**Prolyl endopeptidase (PREP) in Gallus gallus**

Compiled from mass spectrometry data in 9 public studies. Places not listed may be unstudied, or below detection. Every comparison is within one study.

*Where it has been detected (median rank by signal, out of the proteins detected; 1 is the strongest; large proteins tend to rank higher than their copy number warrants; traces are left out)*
  bursa of Fabricius (Gallus gallus with Reticuloendotheliosis virus) — rank 100 of 5600 (1 study)
  midbrain — rank 290 of 5800 (1 study)
  brain — rank 420 of 6300 (1 study)
  chondrogenic micromass culture — rank 530 of 5900 (1 study)
  DT40 cells — rank 540 of 4100 (1 study)
  breast muscle — rank 340 of 1300 (1 study)
  embryonic fibroblasts — rank 680 of 2300 (1 study)
  liver — rank 830 of 3300 (2 studies, 820 to 850)

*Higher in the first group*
  chondrogenic micromass cultures from chicken embryonic limb bud chondroprogenitor cells; day 15 vs day 1 of chondrogenic culture: 1.6-fold (n=3)
  chondrogenic micromass cultures from chicken embryonic limb bud chondroprogenitor cells; day 6 vs day 1 of chondrogenic culture: 1.9-fold (n=3)